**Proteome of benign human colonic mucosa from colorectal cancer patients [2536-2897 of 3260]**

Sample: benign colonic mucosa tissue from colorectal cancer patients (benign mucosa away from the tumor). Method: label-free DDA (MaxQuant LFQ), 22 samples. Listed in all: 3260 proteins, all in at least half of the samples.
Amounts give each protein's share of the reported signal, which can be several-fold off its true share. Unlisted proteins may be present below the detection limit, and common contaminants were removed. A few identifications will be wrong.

gene_name	description	amount (ppm)	found_in
TMEM205	Transmembrane protein 205	22	17/22
EPB42	Protein 4.2	22	20/22
ERN2	Serine/threonine-protein kinase/endoribonuclease IRE2	22	18/22
PDS5B	Sister chromatid cohesion protein PDS5 homolog B	22	20/22
NUP98	Nuclear pore complex protein Nup98-Nup96	22	19/22
COX17	Cytochrome c oxidase copper chaperone	22	17/22
RAP2B/RAP2A	Ras-related protein Rap-2b	22	20/22
PRKACA	cAMP-dependent protein kinase catalytic subunit alpha	22	19/22
HDGFL2	Hepatoma-derived growth factor-related protein 2	22	20/22
AKAP1	A-kinase anchor protein 1, mitochondrial	22	18/22
DUT	Deoxyuridine 5'-triphosphate nucleotidohydrolase, mitochondrial	22	22/22
CDS2	Phosphatidate cytidylyltransferase 2	21	12/22
TRMT10C	tRNA methyltransferase 10 homolog C	21	19/22
ANG	Angiogenin	21	22/22
DKFZp686G11190	Uncharacterized protein DKFZp686G11190	21	20/22
AGFG1	Arf-GAP domain and FG repeat-containing protein 1	21	21/22
UBTF	Nucleolar transcription factor 1	21	21/22
CCDC6	Coiled-coil domain-containing protein 6	21	22/22
CAMK2G	Calcium/calmodulin-dependent protein kinase type II subunit gamma	21	20/22
B7Z5V6	Lysosomal alpha-glucosidase	21	15/22
TUBB3	Tubulin beta-3 chain	21	17/22
RALB	Ras-related protein Ral-B	21	22/22
PTGR2	Prostaglandin reductase 2	21	18/22
STARD5	StAR-related lipid transfer protein 5	21	16/22
CHORDC1	Cysteine and histidine-rich domain-containing protein 1	21	19/22
GOPC	Golgi-associated PDZ and coiled-coil motif-containing protein	21	20/22
APOD	Apolipoprotein D	21	16/22
U2SURP	U2 snRNP-associated SURP motif-containing protein	21	19/22
NDUFA11	NADH dehydrogenase [ubiquinone] 1 alpha subcomplex subunit 11	21	18/22
PLEKHO2	Pleckstrin homology domain-containing family O member 2	21	21/22
GNG5	Guanine nucleotide-binding protein G(I)/G(S)/G(O) subunit gamma-5	21	16/22
TIMM9	Mitochondrial import inner membrane translocase subunit Tim9	21	18/22
SAP18	Histone deacetylase complex subunit SAP18	21	18/22
NAE1	NEDD8-activating enzyme E1 regulatory subunit	21	19/22
C8G	Complement component C8 gamma chain	21	21/22
FNBP1	Formin-binding protein 1	21	19/22
NUP210	Nuclear pore membrane glycoprotein 210	21	16/22
TJP3	Tight junction protein ZO-3	21	19/22
LBP	Lipopolysaccharide-binding protein	21	19/22
IFI35	Interferon-induced 35 kDa protein	21	16/22
PRPF6	Pre-mRNA-processing factor 6	21	20/22
NUBP1	Cytosolic Fe-S cluster assembly factor NUBP1	21	20/22
SRPK1	SRSF protein kinase 1	21	19/22
MARCKSL1	MARCKS-related protein	21	13/22
ALG2	Alpha-1,3/1,6-mannosyltransferase ALG2	21	18/22
F12	Coagulation factor XII	21	18/22
HTATSF1	17S U2 SnRNP complex component HTATSF1	21	20/22
MVD	Diphosphomevalonate decarboxylase	21	14/22
NUP88	Nuclear pore complex protein Nup88	20	18/22
GCSH	Glycine cleavage system H protein, mitochondrial	20	18/22
COG8	Conserved oligomeric Golgi complex subunit 8	20	15/22
SWAP70	Switch-associated protein 70	20	19/22
EEF1E1	Eukaryotic translation elongation factor 1 epsilon-1	20	16/22
CTPS1	CTP synthase 1	20	20/22
EPS8	Epidermal growth factor receptor kinase substrate 8	20	16/22
CTSL	Procathepsin L	20	11/22
ACTR10	Actin-related protein 10	20	19/22
ALG5	Dolichyl-phosphate beta-glucosyltransferase	20	19/22
TIMM8A	Mitochondrial import inner membrane translocase subunit Tim8 A	20	17/22
MIA3	Transport and Golgi organization protein 1 homolog	20	18/22
OXSM	3-oxoacyl-[acyl-carrier-protein] synthase, mitochondrial	20	18/22
GPD1	Glycerol-3-phosphate dehydrogenase [NAD(+)], cytoplasmic	20	18/22
INPP1	Inositol polyphosphate 1-phosphatase	20	16/22
ME3	NADP-dependent malic enzyme, mitochondrial	20	19/22
SQSTM1	Sequestosome-1	20	18/22
LGALS2	Galectin-2	20	14/22
AMT	Aminomethyltransferase, mitochondrial	20	14/22
SLMAP	Sarcolemmal membrane-associated protein	20	22/22
NUDCD2	NudC domain-containing protein 2	20	20/22
RFTN1	Raftlin	20	21/22
ATG7	Ubiquitin-like modifier-activating enzyme ATG7	20	17/22
COL28A1	Collagen alpha-1(XXVIII) chain	20	17/22
TM9SF1	Transmembrane 9 superfamily member 1	20	16/22
PDZD11	PDZ domain-containing protein 11	20	16/22
MYADM	Myeloid-associated differentiation marker	20	18/22
AP1S1	AP-1 complex subunit sigma-1A	20	20/22
STAU1	Double-stranded RNA-binding protein Staufen homolog 1	19	20/22
TMEM165	Putative divalent cation/proton antiporter TMEM165	19	19/22
PFDN2	Prefoldin subunit 2	19	20/22
CCDC22	Coiled-coil domain-containing protein 22	19	20/22
B4DMI7	Endosome/lysosome-associated apoptosis and autophagy regulator 1	19	17/22
PYCR1	Pyrroline-5-carboxylate reductase 1, mitochondrial	19	20/22
ALG1	Chitobiosyldiphosphodolichol beta-mannosyltransferase	19	17/22
KYAT3	Kynurenine--oxoglutarate transaminase 3	19	18/22
TIGAR	Fructose-2,6-bisphosphatase TIGAR	19	21/22
MUC12	Mucin-12	19	12/22
SELENOF	Selenoprotein F	19	20/22
VPS52	Vacuolar protein sorting-associated protein 52 homolog	19	14/22
GALT	Galactose-1-phosphate uridylyltransferase	19	17/22
MCM3	DNA replication licensing factor MCM3	19	19/22
NRBP1	Nuclear receptor-binding protein	19	17/22
SCAF4	SR-related and CTD-associated factor 4	19	16/22
CHP1	Calcineurin B homologous protein 1	19	17/22
DIAPH2	Protein diaphanous homolog 2	19	18/22
MUC1	Mucin-1	19	16/22
OLFM4	Olfactomedin-4	19	15/22
MON2	Protein MON2 homolog	19	17/22
ST6GALNAC6	Alpha-N-acetylgalactosaminide alpha-2,6-sialyltransferase 6	19	13/22
RNASE1	Ribonuclease pancreatic	19	17/22
PPIH	Peptidyl-prolyl cis-trans isomerase H	19	18/22
DMD	Dystrophin	19	21/22
DDX18	ATP-dependent RNA helicase DDX18	19	19/22
PURB	Transcriptional regulator protein Pur-beta	19	15/22
MRPS34	Small ribosomal subunit protein mS34	19	18/22
PRKCD	Protein kinase C delta type	19	20/22
PFDN1	Prefoldin subunit 1	19	19/22
CASD1	N-acetylneuraminate (7)9-O-acetyltransferase	19	17/22
CNRIP1	CB1 cannabinoid receptor-interacting protein 1	19	17/22
NCAM1	Neural cell adhesion molecule 1	19	16/22
AHNAK2	Protein AHNAK2	18	20/22
CSPG4	Chondroitin sulfate proteoglycan 4	18	12/22
FN3KRP	Ketosamine-3-kinase	18	18/22
YARS2	Tyrosine--tRNA ligase, mitochondrial	18	16/22
MRPL19	Large ribosomal subunit protein bL19m	18	17/22
BZW2	eIF5-mimic protein 1	18	20/22
SDCBP2	Syntenin-2	18	16/22
PROS1	Vitamin K-dependent protein S	18	20/22
ARFGAP1	ADP-ribosylation factor GTPase-activating protein 1	18	15/22
NAPG	Gamma-soluble NSF attachment protein	18	20/22
CYP51A1	Lanosterol 14-alpha demethylase	18	18/22
WASHC5	WASH complex subunit 5	18	16/22
VPS36	Vacuolar protein-sorting-associated protein 36	18	21/22
LNPEP	Leucyl-cystinyl aminopeptidase	18	20/22
RPA2	Replication protein A 32 kDa subunit	18	16/22
EIF2B2	Translation initiation factor eIF2B subunit beta	18	18/22
NEK9	Serine/threonine-protein kinase Nek9	18	17/22
BAG3	BAG family molecular chaperone regulator 3	18	17/22
TMEM126A	Transmembrane protein 126A	18	21/22
PPME1	Protein phosphatase methylesterase 1	18	18/22
ADIRF	Adipogenesis regulatory factor	18	15/22
BAIAP2L1	BAR/IMD domain-containing adapter protein 2-like 1	18	17/22
MRPS2	Small ribosomal subunit protein uS2m	18	20/22
SAA4	Serum amyloid A-4 protein	18	18/22
MRPS6	Small ribosomal subunit protein bS6m	18	17/22
CYGB	Cytoglobin	18	21/22
NFS1	Cysteine desulfurase	18	18/22
HERC4	Probable E3 ubiquitin-protein ligase HERC4	18	15/22
SLC2A1	Solute carrier family 2, facilitated glucose transporter member 1	18	19/22
HDAC2	Histone deacetylase 2	18	19/22
PNKP	Bifunctional polynucleotide phosphatase/kinase	18	20/22
IMPA2	Inositol monophosphatase 2	18	14/22
PIP4K2A	Phosphatidylinositol 5-phosphate 4-kinase type-2 alpha	17	18/22
EIF1AX	Eukaryotic translation initiation factor 1A, X-chromosomal	17	20/22
FCHO2	F-BAR domain only protein 2	17	13/22
ITGB5	Integrin beta-5	17	14/22
LSM6	U6 snRNA-associated Sm-like protein LSm6	17	17/22
TRIOBP	TRIO and F-actin-binding protein	17	16/22
COMMD2	COMM domain-containing protein 2	17	15/22
TMOD2	Tropomodulin-2	17	16/22
MPP1	55 kDa erythrocyte membrane protein	17	19/22
LYZ	Lysozyme C	17	20/22
LMCD1	LIM and cysteine-rich domains protein 1	17	21/22
MCEE	Methylmalonyl-CoA epimerase, mitochondrial	17	16/22
PPP1R2	Protein phosphatase inhibitor 2	17	22/22
TDP2	Tyrosyl-DNA phosphodiesterase 2	17	16/22
CNPY3	Protein canopy homolog 3	17	14/22
CTCF	Transcriptional repressor CTCF	17	16/22
CD55	Complement decay-accelerating factor	17	18/22
ATXN2L	Ataxin-2-like protein	17	19/22
NHERF2	Na(+)/H(+) exchange regulatory cofactor NHE-RF2	17	20/22
RBP1	Retinol-binding protein 1	17	17/22
AKR1C1	Aldo-keto reductase family 1 member C1	17	15/22
STAP2	Signal-transducing adaptor protein 2	17	16/22
LAMTOR2	Ragulator complex protein LAMTOR2	17	16/22
COQ7	NADPH-dependent 3-demethoxyubiquinone 3-hydroxylase, mitochondrial	17	17/22
SLC25A22	Mitochondrial glutamate carrier 1	17	18/22
UBE4A	Ubiquitin conjugation factor E4 A	17	18/22
DNAJC10	DnaJ homolog subfamily C member 10	17	18/22
HLA-DPA1	HLA class II histocompatibility antigen, DP alpha 1 chain	17	13/22
SLC44A2	Choline transporter-like protein	17	17/22
MRPS16	Small ribosomal subunit protein bS16m	17	17/22
CRYZL1	Quinone oxidoreductase-like protein 1	17	12/22
H1-10	Histone H1.10	17	15/22
NAT10	RNA cytidine acetyltransferase	17	20/22
MTCH1	Mitochondrial carrier homolog 1	17	16/22
AP1M1	AP-1 complex subunit mu-1	17	18/22
PAIP1	Polyadenylate-binding protein-interacting protein 1	17	19/22
C0LQF2	Deoxyribonuclease-2-alpha	16	17/22
SART1	U4/U6.U5 tri-snRNP-associated protein 1	16	14/22
ZFPL1	Zinc finger protein-like 1	16	14/22
STK4	Serine/threonine-protein kinase 4	16	15/22
FNBP1L	Formin-binding protein 1-like	16	21/22
SMAP1	Stromal membrane-associated protein 1	16	18/22
FARP1	FERM, ARHGEF and pleckstrin domain-containing protein 1	16	16/22
STK26	Serine/threonine-protein kinase 26	16	16/22
GALNT1	Polypeptide N-acetylgalactosaminyltransferase 1	16	15/22
ACSL1	Long-chain-fatty-acid--CoA ligase 1	16	18/22
CHMP1B	Charged multivesicular body protein 1b	16	17/22
WDR5	WD repeat-containing protein 5	16	20/22
TRNT1	CCA tRNA nucleotidyltransferase 1, mitochondrial	16	18/22
FKBP9	Peptidyl-prolyl cis-trans isomerase FKBP9	16	20/22
ENAH	Protein enabled homolog	16	18/22
CD36	Platelet glycoprotein 4	16	14/22
CTH	Cystathionine gamma-lyase	16	12/22
CBR4	3-oxoacyl-[acyl-carrier-protein] reductase	16	17/22
TRADD	Tumor necrosis factor receptor type 1-associated DEATH domain protein	16	12/22
PLCD3	1-phosphatidylinositol 4,5-bisphosphate phosphodiesterase delta-3	16	17/22
TMEM109	Voltage-gated monoatomic cation channel TMEM109	16	14/22
B7Z4Q0	ADP-ribosylation factor GTPase-activating protein 3	16	18/22
FABP3	Fatty acid-binding protein, heart	16	18/22
STX5	Syntaxin-5	16	18/22
USP10	Ubiquitin carboxyl-terminal hydrolase 10	16	17/22
GLA	Alpha-galactosidase A	16	15/22
CAPN9	Calpain-9	16	14/22
DERA	Deoxyribose-phosphate aldolase	16	15/22
LNPK	Endoplasmic reticulum junction formation protein lunapark	16	17/22
NUP153	Nuclear pore complex protein Nup153	16	16/22
PYM1	Partner of Y14 and mago	16	17/22
COG6	Conserved oligomeric Golgi complex subunit 6	16	18/22
MUC4	Mucin-4	16	13/22
LAMP2	Lysosome-associated membrane glycoprotein 2	16	21/22
MRE11	Double-strand break repair protein MRE11	16	19/22
Q96KJ8	Interleukin-18	16	14/22
CUL2	Cullin-2	16	19/22
L2HGDH	L-2-hydroxyglutarate dehydrogenase, mitochondrial	16	18/22
MCM2	DNA replication licensing factor MCM2	16	16/22
COG4	Conserved oligomeric Golgi complex subunit 4	15	21/22
FOLR2	Folate receptor beta	15	15/22
PPP2R5E	Serine/threonine-protein phosphatase 2A 56 kDa regulatory subunit epsilon isoform	15	18/22
GSKIP	GSK3B-interacting protein	15	14/22
BABAM2	BRISC and BRCA1-A complex member 2	15	16/22
MRPS23	Small ribosomal subunit protein mS23	15	17/22
MRPL21	Large ribosomal subunit protein bL21m	15	15/22
ABHD12	Lysophosphatidylserine lipase ABHD12	15	16/22
MRPL58	Large ribosomal subunit protein mL62	15	19/22
GGA1	ADP-ribosylation factor-binding protein GGA1	15	12/22
ARHGAP4	Rho GTPase-activating protein 4	15	15/22
TMEM87A	Transmembrane protein 87A	15	17/22
RBX1	E3 ubiquitin-protein ligase RBX1	15	18/22
CYP27A1	Sterol 26-hydroxylase, mitochondrial	15	18/22
CD151	CD151 antigen	15	11/22
STRIP1	Striatin-interacting protein 1	15	17/22
DDX23	Probable ATP-dependent RNA helicase DDX23	15	21/22
NEU1	Sialidase-1	15	18/22
POLR2C	DNA-directed RNA polymerase II subunit RPB3	15	16/22
PLCG2	1-phosphatidylinositol 4,5-bisphosphate phosphodiesterase gamma-2	15	14/22
MRPL14	Large ribosomal subunit protein uL14m	15	20/22
SERPINA6	Corticosteroid-binding globulin	15	14/22
STBD1	Starch-binding domain-containing protein 1	15	17/22
RDX	Radixin	15	20/22
HOOK1	Protein Hook homolog 1	15	14/22
OTULINL	Inactive ubiquitin thioesterase OTULINL	15	17/22
DGKA	Diacylglycerol kinase alpha	15	15/22
EIF2B1	Translation initiation factor eIF2B subunit alpha	15	20/22
CDK1	Cyclin-dependent kinase 1	15	12/22
NARS2	Asparaginyl-tRNA synthetase	15	16/22
APOO	MICOS complex subunit MIC26	15	16/22
DYNLT3	Dynein light chain Tctex-type 3	15	13/22
HNRNPLL	Heterogeneous nuclear ribonucleoprotein L-like	15	14/22
MAL2	Protein MAL2	15	16/22
FKBP8	Peptidyl-prolyl cis-trans isomerase FKBP8	15	20/22
UBE2A	Ubiquitin-conjugating enzyme E2 A	15	13/22
TPRKB	EKC/KEOPS complex subunit TPRKB	15	11/22
SNX18	Sorting nexin-18	15	17/22
MRPL24	Large ribosomal subunit protein uL24m	15	19/22
PRPSAP1	Phosphoribosyl pyrophosphate synthase-associated protein 1	15	18/22
SNAP29	Synaptosomal-associated protein 29	15	14/22
PMVK	Phosphomevalonate kinase	15	15/22
DUSP3	Dual specificity protein phosphatase 3	15	17/22
CIAO1	Probable cytosolic iron-sulfur protein assembly protein CIAO1	15	19/22
TMEM30B	Cell cycle control protein 50B	15	17/22
GTF2F2	General transcription factor IIF subunit 2	15	16/22
GOSR1	Golgi SNAP receptor complex member 1	15	17/22
GIT1	ARF GTPase-activating protein GIT1	14	16/22
NDRG3	Protein NDRG3	14	17/22
TIMM50	Mitochondrial import inner membrane translocase subunit TIM50	14	16/22
EIF2B5	Translation initiation factor eIF2B subunit epsilon	14	16/22
NUDT16	U8 snoRNA-decapping enzyme	14	17/22
MAP2K6	Dual specificity mitogen-activated protein kinase kinase 6	14	17/22
SPATS2L	SPATS2-like protein	14	19/22
MRPL47	Large ribosomal subunit protein uL29m	14	15/22
MFF	Mitochondrial fission factor	14	13/22
HMGB3	High mobility group protein B3	14	17/22
MMAB	Corrinoid adenosyltransferase MMAB	14	17/22
TMCO1	Calcium load-activated calcium channel	14	17/22
PFN2	Profilin-2	14	15/22
CPSF3	Cleavage and polyadenylation specificity factor subunit 3	14	17/22
ELAC2	Zinc phosphodiesterase ELAC protein 2	14	14/22
RALGAPB	Ral GTPase-activating protein subunit beta	14	14/22
PIN4	Peptidyl-prolyl cis-trans isomerase NIMA-interacting 4	14	15/22
NAA50	N-alpha-acetyltransferase 50	14	16/22
ARHGEF2	Rho guanine nucleotide exchange factor 2	14	17/22
PITPNA	Phosphatidylinositol transfer protein alpha isoform	14	14/22
COMMD9	COMM domain-containing protein 9	14	14/22
HMGCS1	Hydroxymethylglutaryl-CoA synthase, cytoplasmic	14	15/22
RABGGTA	Geranylgeranyl transferase type-2 subunit alpha	14	17/22
VPS35L	VPS35 endosomal protein-sorting factor-like	14	14/22
ICAM1	Intercellular adhesion molecule 1	14	15/22
MRTO4	mRNA turnover protein 4 homolog	14	12/22
COG7	Conserved oligomeric Golgi complex subunit 7	14	16/22
TCOF1	Treacle protein	14	20/22
RAB3D	Ras-related protein Rab-3D	14	16/22
EFNB1	Ephrin-B1	14	15/22
GATD1	Glutamine amidotransferase-like class 1 domain-containing protein 1	14	15/22
MYO5C	Unconventional myosin-Vc	14	12/22
SEC11A	Signal peptidase complex catalytic subunit SEC11A	14	16/22
SMCHD1	Structural maintenance of chromosomes flexible hinge domain-containing protein 1	14	15/22
SERPINA7	Thyroxine-binding globulin	13	17/22
PRR15	Proline-rich protein 15	13	16/22
MRPL9	Large ribosomal subunit protein bL9m	13	19/22
NMI	N-myc-interactor	13	20/22
THOC3	THO complex subunit 3	13	16/22
SNAPIN	SNARE-associated protein Snapin	13	17/22
ALCAM	CD166 antigen	13	16/22
RAB3GAP2	Rab3 GTPase-activating protein non-catalytic subunit	13	14/22
NUDT9	ADP-ribose pyrophosphatase, mitochondrial	13	16/22
CUL4A	Cullin-4A	13	15/22
LANCL2	LanC-like protein 2	13	17/22
MRPL16	Large ribosomal subunit protein uL16m	13	17/22
PCTP	Phosphatidylcholine transfer protein	13	15/22
YTHDF3	YTH domain-containing family protein 3	13	16/22
DKFZp686P15220	Ig-like domain-containing protein	13	15/22
DHRS7B	Dehydrogenase/reductase SDR family member 7B	13	18/22
DOCK2	Dedicator of cytokinesis protein 2	13	15/22
SDHC	Succinate dehydrogenase cytochrome b560 subunit, mitochondrial	13	15/22
GPS1	COP9 signalosome complex subunit 1	13	16/22
GOLGA3	Golgin subfamily A member 3	13	14/22
ZRANB2	Zinc finger Ran-binding domain-containing protein 2	13	20/22
SYNPO	Synaptopodin	13	13/22
MAIP1	m-AAA protease-interacting protein 1, mitochondrial	13	15/22
EXOC2	Exocyst complex component 2	13	16/22
PYURF	Protein preY, mitochondrial	13	12/22
SKIC3	Superkiller complex protein 3	13	14/22
FRYL	Protein furry homolog-like	13	13/22
NELFB	Negative elongation factor B	13	14/22
GUK1	Guanylate kinase	13	19/22
MSH2	DNA mismatch repair protein Msh2	13	15/22
A1CF	APOBEC1 complementation factor	13	16/22
KIF20B	Kinesin-like protein KIF20B	13	14/22
INSL5	Insulin-like peptide INSL5	13	11/22
EIPR1	EARP and GARP complex-interacting protein 1	13	17/22
TBCD	Tubulin-specific chaperone D	13	12/22
STRN3	Striatin-3	13	17/22
RNASE6	Ribonuclease K6	13	14/22
CLNS1A	Methylosome subunit pICln	13	11/22
MARK2	Serine/threonine-protein kinase MARK2	13	13/22
TMEM263	Transmembrane protein 263	13	14/22
REXO2	Oligoribonuclease, mitochondrial	13	16/22
TXLNA	Alpha-taxilin	13	14/22
MPO	Myeloperoxidase	13	16/22
L1CAM	Neural cell adhesion molecule L1	13	12/22
NT5E	5'-nucleotidase	13	17/22
POLR1C	DNA-directed RNA polymerases I and III subunit RPAC1	12	16/22
GALNT5	Polypeptide N-acetylgalactosaminyltransferase 5	12	11/22
SAFB2	Scaffold attachment factor B2	12	17/22
TP53BP1	TP53-binding protein 1	12	16/22
SNF8	Vacuolar-sorting protein SNF8	12	17/22
TBC1D15	TBC1 domain family member 15	12	11/22
CUL1	Cullin-1	12	19/22
PPIL1	Peptidyl-prolyl cis-trans isomerase-like 1	12	15/22
GLUL	Glutamine synthetase	12	14/22
DENR	Density-regulated protein	12	12/22
RELA	Transcription factor p65	12	18/22
NENF	Neudesin	12	17/22
MRPL43	Large ribosomal subunit protein mL43	12	19/22
EIF4EBP2	Eukaryotic translation initiation factor 4E-binding protein 2	12	15/22
HID1	Protein HID1	12	16/22
GON7	EKC/KEOPS complex subunit GON7	12	15/22
PTRH2	Peptidyl-tRNA hydrolase 2, mitochondrial	12	15/22
ABAT	4-aminobutyrate aminotransferase, mitochondrial	12	14/22
NADK2	NAD kinase 2, mitochondrial	12	18/22
SUPV3L1	ATP-dependent RNA helicase SUPV3L1, mitochondrial	12	15/22